**Fjoh_2941 – Outer membrane efflux protein in Flavobacterium johnsoniae [A5FFR0]**

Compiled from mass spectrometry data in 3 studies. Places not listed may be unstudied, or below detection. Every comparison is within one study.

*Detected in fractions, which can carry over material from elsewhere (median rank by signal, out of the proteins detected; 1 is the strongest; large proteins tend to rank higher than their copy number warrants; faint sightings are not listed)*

cultured cells, membranes	#490 of 1700 (2 studies, 470 to 510)
cultured cells, outer membrane	#510 of 1800 (1 study)

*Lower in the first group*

lolB1 deletion vs wild type, in outer membrane fraction of Flavobacterium johnsoniae UW101 grown in CYE medium: 6.4-fold (n=5)
BamA depletion (aTC removed 6 h) vs BamA induced (with aTC), in membranes of Flavobacterium johnsoniae UW101 bamA depletion strain grown in CYE medium: 4.5-fold (n=3)